CUB_2 domain-containing protein (CELE_F53C11.1), Caenorhabditis elegans

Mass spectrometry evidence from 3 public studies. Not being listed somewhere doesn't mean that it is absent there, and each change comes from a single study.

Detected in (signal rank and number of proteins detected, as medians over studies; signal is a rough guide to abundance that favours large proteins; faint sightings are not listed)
intestine	no. 1200 of 1800 (1 study)

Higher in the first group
UV-B (60 mJ/cm2, 6 h) vs mock treatment, in whole L1 larvae of Caenorhabditis elegans (wild type N2): 2.7x (n=5)
UV-B (60 mJ/cm2, 6 h) vs mock treatment, in whole L1 larvae of Caenorhabditis elegans lin-52(n771) mutants: 2.9x (n=5)
cisplatin (300 ug/ml, 6 h) vs untreated, in 1-day-old adult Caenorhabditis elegans wild-type worms: 1.3x (n=4)

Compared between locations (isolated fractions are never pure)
gonad vs intestine, tissue pooled from five worms, in Caenorhabditis elegans: quantified only in intestine, 5 worms (n=4)
gonad vs intestine, in Caenorhabditis elegans: quantified only in intestine (n=3)